PE 18:2_14:1

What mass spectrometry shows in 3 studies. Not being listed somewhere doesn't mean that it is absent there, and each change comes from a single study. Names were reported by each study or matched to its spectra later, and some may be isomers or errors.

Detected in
- MCF-7 cells (Homo sapiens) — 1 study
- T-47D cells (Homo sapiens) — 1 study
- A549 cells (Homo sapiens) — 1 study
- bone marrow-derived macrophages (Mus musculus) — 1 study

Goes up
- TLR2 ligand (48 h) vs untreated — bone marrow-derived macrophages from male C57BL/6J mice — quantified only in TLR2 (n=4)
- TLR7 ligand (48 h) vs untreated — bone marrow-derived macrophages from male C57BL/6J mice — quantified only in TLR7 (n=4)
- TLR9 ligand (48 h) vs untreated — bone marrow-derived macrophages from male C57BL/6J mice — quantified only in TLR9 (n=4)
- TLR2 ligand (48 h) vs no ligand, both preloaded with acetylated LDL — bone marrow-derived macrophages from male C57BL/6J mice — 1.6× (n=4); this study has 2 more such comparisons
- TLR2 ligand (24 h) vs untreated — bone marrow-derived macrophages differentiated in culture from C57BL/6J mice — 1.5× (n=4)
- TLR7 ligand (24 h) vs untreated — bone marrow-derived macrophages differentiated in culture from C57BL/6J mice — 2.1× (n=4)
- TLR9 ligand (24 h) vs untreated — bone marrow-derived macrophages differentiated in culture from C57BL/6J mice — 1.7× (n=4)
- TLR2 ligand (48 h) vs untreated — bone marrow-derived macrophages differentiated in culture from C57BL/6J mice — 2.6× (n=4); this study has 3 more such comparisons
- TLR4 ligand vs untreated, in IFNAR knockout cells — bone marrow-derived macrophages from C57BL/6J mice, IFNAR knockout — quantified only in TLR4 (n=4)
- palbociclib (200 nM, 7 days) vs DMSO — human MCF-7 breast cancer cells — 1.9× (n=4)
- palbociclib (200 nM, 7 days) vs DMSO — human T-47D breast cancer cells — 1.9× (n=4)
- giredestrant plus palbociclib (7 days) vs DMSO — human T-47D breast cancer cells — 1.9× (n=4)